== Cd151 (CD151 antigen), Mus musculus ==

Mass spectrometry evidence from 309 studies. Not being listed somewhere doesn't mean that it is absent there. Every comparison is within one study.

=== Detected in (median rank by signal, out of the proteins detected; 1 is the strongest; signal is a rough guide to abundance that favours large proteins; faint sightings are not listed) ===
- superior mesenteric artery: rank 120 of 2400 (1 study)
- cerebral microvessels: rank 210 of 2300 (1 study)
- pancreatic cancer cells: rank 400 of 7100 (1 study)
- kidney glomerulus: rank 540 of 8800 (1 study)
- visceral adipose tissue: rank 690 of 8700 (1 study)
- thoracic aorta: rank 690 of 7900 (1 study)
- brain endothelial cells: rank 540 of 3700 (4 studies, 380 to 1600)
- middle cerebral artery: rank 330 of 1100 (1 study)
- cortical astrocytes: rank 850 of 6500 (1 study)
- mIMCD3 cells: rank 790 of 5400 (1 study)
- gonadal white adipocytes: rank 1000 of 7600 (1 study)
- epididymal white adipose tissue: rank 960 of 5500 (4 studies, 480 to 1700)
- dorsal root ganglion: rank 1200 of 7900 (3 studies, 1000 to 1500)
- glomerular endothelial cells: rank 850 of 4000 (1 study)
- sciatic nerve: rank 1100 of 5500 (6 studies, 830 to 1700)
- glomeruli: rank 1700 of 9700 (1 study)
- glomerulus: rank 1100 of 4100 (4 studies, 66 to 1700)
- NSC-34 cells: rank 1400 of 6300 (1 study)
- circle of Willis: rank 1100 of 4000 (1 study)
- Neuro-2a cells: rank 1300 of 5200 (4 studies, 1100 to 2000)
- tendon: rank 1100 of 3600 (1 study)
- GT1-7 cells: rank 1100 of 3700 (1 study)
- peripheral nerve: rank 1000 of 2900 (1 study)
- small mesenteric artery: rank 630 of 1100 (1 study)
- subcutaneous adipose tissue: rank 1500 of 6200 (2 studies, 680 to 2300)
- primary myoblasts: rank 1300 of 4100 (1 study)
- cortical thymic epithelial cells: rank 1100 of 2900 (1 study)
- jejunum: rank 1700 of 7600 (2 studies, 880 to 2600)
- tenocytes: rank 1600 of 6200 (1 study)
- heart left ventricle: rank 1400 of 4600 (4 studies, 1300 to 1500)
- mesangial cells: rank 1200 of 3500 (1 study)
- cortico-hippocampal neurons: rank 1300 of 3800 (1 study)
- oocytes: rank 1300 of 3700 (3 studies, 1100 to 2600)
- colon epithelial cells: rank 1700 of 5800 (4 studies, 1100 to 2700)
- right atrium: rank 1600 of 5500 (1 study)
- full-grown oocytes: rank 1000 of 2200 (1 study)
- prostate: rank 1200 of 3100 (2 studies, 1200 to 1300)
- colon epithelium (Mus musculus with Citrobacter rodentium): rank 1800 of 6300 (1 study)
- podocytes: rank 1700 of 5500 (2 studies, 520 to 2800)
- brown adipose tissue: rank 1600 of 4700 (7 studies, 1100 to 3200)
- AML12 cells: rank 1500 of 4100 (3 studies, 1300 to 2000)
- gonadal adipose tissue: rank 1900 of 6400 (1 study)
- renal proximal tubule cells: rank 1100 of 2000 (1 study)
- right ventricle: rank 1700 of 5000 (2 studies, 1200 to 2200)
- gastric epithelial cells: rank 1600 of 4400 (1 study)
- subcutaneous white adipose tissue: rank 1900 of 6100 (3 studies, 1600 to 3700)
- bEnd.3 cells: rank 1700 of 5300 (2 studies, 1700 to 1800)
- lung: rank 1900 of 6000 (16 studies, middle half 1500 to 2800)
- kidney: rank 1800 of 5200 (17 studies, middle half 1300 to 2500)
- adipose tissue: rank 2000 of 6500 (1 study)
- left ventricle: rank 1700 of 4900 (3 studies, 1300 to 2200)
- colon: rank 1600 of 4400 (8 studies, middle half 1300 to 2400)
- nucleus pulposus: rank 1600 of 4300 (1 study)
- tibialis anterior muscle: rank 1100 of 1900 (1 study)
- lymph node fibroblastic reticular cells: rank 1300 of 2800 (1 study)
- skeletal muscle fibers: rank 1100 of 1800 (1 study)
- late 2-cell embryo: rank 1900 of 5200 (2 studies, 1600 to 2100)
- heart: rank 1700 of 4200 (21 studies, middle half 1400 to 2000)
- MII oocytes: rank 1900 of 5200 (3 studies, 1300 to 2300)
- large intestine: rank 2300 of 7300 (1 study)
- intestine: rank 2100 of 6000 (4 studies, 1100 to 2600)
- diaphragm: rank 2100 of 6100 (1 study)
- head: rank 2100 of 5800 (1 study)
- small intestine: rank 2100 of 6000 (2 studies, 1100 to 3100)
- muscle-tendon junction: rank 1600 of 3400 (1 study)
- cultured microglia: rank 2300 of 7000 (1 study)
- cecum: rank 1800 of 4200 (1 study)
- C2C12 cells: rank 2200 of 6100 (2 studies, 1700 to 2800)
- liver-recruited macrophages: rank 2000 of 4600 (1 study)
- lung tumor: rank 2200 of 5500 (1 study)
- heart infarct border zone: rank 1600 of 2900 (1 study)
- stomach: rank 2600 of 7700 (3 studies, 1900 to 4200)
- skeletal muscle: rank 2000 of 4600 (5 studies, 1700 to 2800)
- reprogrammed hepatocytes: rank 1900 of 3800 (1 study)
- intestinal organoids: rank 2000 of 4600 (1 study)
- spinal cord stem cell cultures: rank 2600 of 7700 (1 study)
- pericytes: rank 2100 of 5000 (1 study)
- C2C12 myotubes: rank 1500 of 2400 (1 study)
- soleus muscle: rank 2100 of 4800 (5 studies, 1100 to 2800)
- hippocampal graft (Homo sapiens with Mus musculus): rank 2700 of 7600 (1 study)
- kidney medullary cells: rank 2000 of 4200 (1 study)
- 1-cell embryo: rank 1600 of 2500 (1 study)
- microglia: rank 2700 of 7400 (3 studies, 2300 to 4500)
- gastrocnemius muscle: rank 1900 of 3400 (4 studies, 940 to 2400)
- late 1-cell embryo: rank 2400 of 5200 (2 studies, 2200 to 2500)
- ovary: rank 2700 of 6900 (2 studies, 2600 to 2900)
- pancreas: rank 2900 of 7400 (2 studies, 1200 to 4500)
- liver sinusoidal endothelial cells: rank 2700 of 6500 (1 study)
- submandibular gland: rank 2100 of 3900 (1 study)
- NIH-3T3 cells: rank 2300 of 4900 (3 studies, 1800 to 3100)
- quadriceps muscle: rank 2200 of 4200 (2 studies, 1900 to 2400)
- MH22a cells: rank 2700 of 6300 (1 study)
- ML-1 cells: rank 2900 of 7000 (1 study)
- hepatocytes: rank 2900 of 7100 (2 studies, 2000 to 3900)
- oocytes and preimplantation embryos: rank 1800 of 2600 (1 study)
- lung adenocarcinoma cells: rank 2600 of 5500 (1 study)
- sublingual gland: rank 2200 of 3900 (1 study)
- left atrium: rank 2500 of 5300 (2 studies, 1600 to 3500)
- embryonic fibroblasts: rank 2900 of 6500 (16 studies, middle half 2300 to 3600)
- aorta: rank 2400 of 4400 (3 studies, 1900 to 3100)
- sperm: rank 1800 of 2700 (1 study)
- N9 microglia: rank 2800 of 6300 (1 study)
- KP-1 cells: rank 2200 of 3600 (1 study)
- embryo: rank 2700 of 5400 (2 studies, 2300 to 3200)
- lens: rank 2100 of 3200 (1 study)
- pluripotent stem cells: rank 3100 of 7000 (1 study)
- immortalized bone marrow-derived macrophages: rank 2600 of 4900 (1 study)
- mixed forebrain culture: rank 2200 of 3300 (1 study)
- thalamus: rank 3600 of 8800 (1 study)
- Hepa 1-6 cells: rank 3000 of 6100 (2 studies, 920 to 5000)
- B16-F10 cells: rank 3300 of 7400 (1 study)
- cultured hippocampal neurons: rank 2600 of 4400 (1 study)
- calvarial osteoblasts: rank 2700 of 4800 (1 study)
- intestinal epithelial cells: rank 3300 of 7300 (1 study)
- posterior presomitic mesoderm: rank 3400 of 7400 (1 study)
- embryonic stem cells: rank 3100 of 6100 (9 studies, middle half 2900 to 3900)
- astrocytes: rank 3200 of 6200 (1 study)
- distal colon: rank 3200 of 6000 (1 study)
- proximal colon: rank 3200 of 5900 (1 study)
- skin fibroblasts: rank 3000 of 5400 (1 study)
- testis: rank 3400 of 6600 (6 studies, 1800 to 6600)
- paw skin: rank 3500 of 6900 (2 studies, 3300 to 3600)
- gastruloids: rank 3100 of 5500 (1 study)
- cancer-associated fibroblasts: rank 3200 of 5500 (1 study)
- fibroblasts: rank 3800 of 7900 (1 study)
- pancreatic cancer organoids: rank 3100 of 5100 (1 study)
- LLC cells: rank 3200 of 5500 (1 study)
- B16 cells: rank 3300 of 5600 (1 study)
- ileum: rank 3400 of 6100 (1 study)
- pancreatic islets: rank 4000 of 8400 (3 studies, 1800 to 5700)
- spleen: rank 4000 of 8200 (6 studies, 2800 to 5200)
- corpus callosum: rank 3000 of 4500 (1 study)
- cortical neurons: rank 3900 of 7700 (2 studies, 2100 to 5800)
- hepatoma cells: rank 4200 of 8600 (1 study)
- hippocampus: rank 3700 of 6600 (5 studies, 2200 to 5400)
- somites: rank 4000 of 7500 (1 study)
- anterior presomitic mesoderm: rank 4000 of 7500 (1 study)
- MEF cells: rank 3300 of 5100 (1 study)
- primary neurons: rank 4500 of 9200 (1 study)
- cardiac outflow tract: rank 3700 of 6200 (1 study)
- LM3 cells: rank 3600 of 5800 (1 study)
- muscle stem cells: rank 3700 of 5900 (2 studies, 3300 to 4100)
- small intestine epithelium: rank 3400 of 4900 (1 study)
- cerebellum: rank 3800 of 6000 (1 study)
- embryo head: rank 4300 of 7400 (1 study)
- thymus: rank 4400 of 7900 (2 studies, 4200 to 4700)
- brain: rank 4000 of 6400 (8 studies, middle half 3800 to 4300)
- liver: rank 4300 of 7300 (18 studies, middle half 3600 to 4800)
- pancreatic epithelial cells: rank 3700 of 5400 (1 study)
- hypothalamus: rank 4100 of 6800 (2 studies, 3900 to 4400)
- cerebral cortex: rank 4200 of 7000 (3 studies, 3800 to 4500)
- Ba/F3 cells: rank 3900 of 5700 (1 study)
- mast cells: rank 4300 of 6600 (1 study)
- striatum: rank 4700 of 7800 (3 studies, 3900 to 5000)
- spermatogonia: rank 4600 of 7300 (1 study)
- bone marrow-derived macrophages: rank 4300 of 6200 (3 studies, 1700 to 5300)
- kidney tubules: rank 4500 of 6600 (1 study)
- spinal cord macrophages: rank 5100 of 8400 (1 study)
- spermatocytes: rank 4900 of 7000 (1 study)

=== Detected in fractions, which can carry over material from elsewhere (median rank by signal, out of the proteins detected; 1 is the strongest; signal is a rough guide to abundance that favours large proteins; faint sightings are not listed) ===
- sciatic nerve, myelin: rank 72 of 1000 (1 study)
- B16-F10 cells, extracellular vesicles: rank 110 of 1400 (2 studies, 86 to 130)
- 67NR cells, extracellular vesicles: rank 72 of 510 (1 study)
- HCA1 hepatocellular carcinoma cells, extracellular vesicles: rank 88 of 560 (1 study)
- B16-F1R2 cells, extracellular vesicles: rank 150 of 1500 (1 study)
- B16-F1 cells, extracellular vesicles: rank 160 of 1500 (1 study)
- Melan-A cells, extracellular vesicles: rank 120 of 830 (1 study)
- E0771 LM2 cells, plasma membrane: rank 260 of 3300 (1 study)
- 4T1 cells, microvesicles: rank 100 of 460 (1 study)
- M1 myeloid leukemia cells, cell surface: rank 170 of 990 (1 study)
- dermal microvascular endothelial cells, extracellular vesicles: rank 390 of 3300 (1 study)
- pancreatic cancer cells, cell surface: rank 180 of 590 (1 study)
- lung, extracellular vesicles: rank 470 of 2600 (1 study)
- tail tendon, soluble fraction: rank 480 of 2600 (1 study)
- small intestinal epithelial cells, membranes: rank 890 of 6400 (1 study)
- brain microvessels, microvascular fragments: rank 1100 of 9100 (1 study)
- lung, nuclear extract: rank 1100 of 7400 (1 study)
- gonadal white adipocytes, culture medium: rank 1700 of 6900 (1 study)
- mesothelial cells, membranes: rank 1500 of 6000 (1 study)

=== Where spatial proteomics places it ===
- plasma membrane: kidney, liver, tibialis anterior muscle, E14TG2a cells

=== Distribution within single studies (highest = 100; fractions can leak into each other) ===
- kidney 100, brain 31, liver 27
- lung 100, kidney 22
- late 2-cell embryo 100, MII oocytes 88, late 1-cell embryo 79, 4-cell embryo 71, down to blastocyst 20
- cultured microglia 100, microglia 9, BV-2 cells 1
- kidney 100, brain 35, liver 30
- stomach 100, lung 89, subcutaneous white adipose tissue 87, gonadal adipose tissue 85, down to bone marrow 10
- sciatic nerve 100, dorsal root ganglion 51, paw skin 13, dorsal spinal cord 11
- fractions of 4T1 cells: small extracellular vesicles 100, motile vesicles 93, large extracellular vesicles 35, 2800 g pellet 29, down to blebbisomes 25

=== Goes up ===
- primary B cells from mouse lymph nodes | activated vs naive | quantified only in Activated control (n=3)
- brown adipose tissue of mice | 12 weeks high-fat diet vs chow diet, in wild type | 3.2× (n=4)
- corpus callosum of mice | lysolecithin lesion at 14 dpi vs no injection | 1.6× (n=5)
- mouse embryonic fibroblasts and early iPSC colonies during reprogramming with Yamanaka factors | CYLD-deficient vs wild-type, day 3 of reprogramming | 1.5× (n=3)
- TRF2ts Trf2-/-;p53-/- mouse embryonic fibroblasts | LB100 vs control shRNA without drug, both after 3 h telomere uncapping at 37 °C | 1.5× (n=3)
- mouse E14Tg2a embryonic stem cells | epiblast-like stem cells (72 h) vs 2iL ground state | 1.9× (n=3)
- mouse E14Tg2a embryonic stem cells | 2iL to serum/LIF for 7 days vs 2iL | 2.1× (n=3)
- inguinal white adipose tissue of adult male C57BL/6J mice | high-fat diet-induced obesity vs chow-fed control | 4× (n=5)
- kidney of adult mice | unilateral ureteral obstruction vs sham operation | 2.3× (n=5)
- mouse kidney medullary (KM) cells | ethanol vs untreated, in Bbs4 knockout cells | quantified only in Bbs4 KO EtOH (n=3)
- liver of male C57BL/6 mice | CCl4 vs olive oil control | 1.3× (n=3)
- cultured primary mouse mast cells | IgE and IL-4 vs untreated | 1.8× (n=4)
- cultured primary mouse mast cells | IL-4 and IL-33 vs untreated | 1.7× (n=4)
- cultured primary mouse mast cells | IgE, IL-4 and IL-33 vs untreated | 2.1× (n=4)
- mouse embryonic fibroblast (MEF) cells | osmotic stress (sucrose 450 mosm/L, 24 h) vs control medium, both Bpgm knockdown | 2.5× (n=5)
- acutely isolated (CD11b MACS) microglia from mice | Cln3Δex7/8 homozygous vs control, at 12 months of age | 1.6× (n=4)
- oocytes isolated from mouse ovaries | postnatal day 5 vs day 2 | 2× (n=6)
- oocytes isolated from mouse ovaries | postnatal day 15 vs day 10 | 2.8× (n=6)
- sciatic nerve of C57BL/6J mice | 14-week-old vs 4-week-old females | 1.9× (n=3)
- spleen of C57BL/6J mice | 4 weeks vs 1 week of age | 1.8× (n=10)
- testis of 11-month-old male mice | human aromatase overexpression (AROM+) vs wild type | 2.8× (n=3)

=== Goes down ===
- mouse oocytes and preimplantation embryos | 8-cell embryo vs 4-cell embryo | 1.8× (n=3)
- secreted proteins in concentrated culture supernatant of mouse 9091 pancreatic cancer cells | trametinib plus nintedanib (7 days) vs untreated | 3.3× (n=3)
- mouse embryonic fibroblasts and early iPSC colonies during reprogramming with Yamanaka factors | day 3 vs day 0 of reprogramming, wild-type | 1.7× (n=3)
- mouse embryonic fibroblasts and early iPSC colonies during reprogramming with Yamanaka factors | day 3 vs day 0 of reprogramming, CYLD-deficient | 1.6× (n=3)
- mouse embryonic stem cell-derived gastruloids | 72 h vs 0 h | 2.8× (n=3)
- mouse embryonic stem cell-derived gastruloids | 96 h vs 0 h | 1.9× (n=3)
- mouse embryonic stem cell-derived gastruloids | 120 h vs 0 h | 2.7× (n=3)
- medium conditioned for 24 h by gonadal white adipose tissue adipocytes from high-fat-diet-fed mice | medium from Atg7 knockout adipocytes vs medium from wild type adipocytes, both on high-fat diet | 3× (n=4)
- immortalized adult-derived mouse microglial (IMG) cells | LPS (24 h) vs untreated, in wild type cells | 1.5× (n=3)
- liver of male C57BL/6 mice | NPLC0393 vs no NPLC0393, both with CCl4 | 1.4× (n=3)
- lung of adult C57BL/6J mice | bleomycin (21 days) vs PBS, in wild type | 1.4× (n=3)
- CD11b-positive microglia isolated from cerebrum of mice | APP NL-G-F knock-in vs wild type, 12 months old | 1.6× (n=3)
- mouse NIH/3T3 fibroblasts | cycloheximide vs control | 1.5× (n=4)
- sorted male germ cells from mouse testis | round spermatids vs late diplotene spermatocytes | 1.8× (n=3)
- sciatic nerve of 4-week-old male mice | spared nerve injury vs sham surgery, 14 days after | 1.6× (n=6)
- back skin of adult mice | imiquimod with vehicle gel vs vehicle gel only | 1.5× (n=6)
- superior mesenteric artery of 14-week-old mice | smooth muscle-specific LRP1 knockout vs wild type | 4.4× (n=4)
- visceral white adipose tissue of adult male C57BL/6 mice | high-fat diet vs control diet | 2.2× (n=6)
- visceral white adipose tissue of adult male C57BL/6 mice | high-fat diet in low responders vs control diet | 2.5× (n=6)

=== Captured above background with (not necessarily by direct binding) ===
- biotinylated proteins captured from hippocampal CA1 pyramidal neurons of mice | PSD95 intrabody-TurboID vs control TurboID, wild-type mice, 6 months | 2.5× (n=4)
- streptavidin pull-downs of mitochondrial proximity-labeled proteins from dissociated kidney cells of healthy C57BL/6 mice | photocatalyst CAT-S labeling vs no-catalyst control | 2.1× (n=3)
- probe-labelled protein pull-downs from mouse PDA530 Met pancreatic cancer cells overexpressing ZDHHC20 | ZDHHC20 Y181G vs wild-type ZDHHC20, both with C18-Bz palmitate probe | quantified only in Y181G ZDHHC20 (n=4)

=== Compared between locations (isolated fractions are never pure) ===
- Mus musculus 4T1 cells | big EVs vs small EVs | 5.7× lower (n=3)
- extracellular vesicles from mouse 4T1 breast cancer cells | MoVes vs large EVs | 2.3× higher (n=3)
- Mus musculus | brain capillary fraction vs whole brain lysate | 13× higher (n=4)
- Mus musculus | dorsal spinal cord vs dorsal root ganglia | 4.8× lower (n=6)
- Mus musculus | kidney vs brain | 3.2× higher (n=2)
- Mus musculus | kidney vs brain | 2.8× higher (n=2)
- Mus musculus nuclear extract | kidney vs liver, ZT4 | quantified only in Kidney ZT4 (n=3)
- Mus musculus nuclear extract | kidney vs liver, ZT7 | 7.4× higher (n=3)
- Mus musculus | lung vs kidney | 4× higher (n=3)
- Mus musculus nuclear extract | lung vs liver, ZT7 | 34× higher (n=3)
- soleus muscle of mice, dissected into parts | tendon vs central muscle | 2.4× higher (n=4)